Traf3ip1 TRAF3-interacting protein 1, Rattus norvegicus

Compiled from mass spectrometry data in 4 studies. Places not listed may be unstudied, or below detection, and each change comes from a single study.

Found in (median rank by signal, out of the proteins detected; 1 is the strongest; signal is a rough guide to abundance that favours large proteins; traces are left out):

• spermatids | #460 of 4200 (1 study)
• spermatocytes | #580 of 4300 (1 study)
• testis | #1800 of 2900 (3 studies, 1600 to 3600)
• Sertoli cells | #2400 of 4400 (1 study)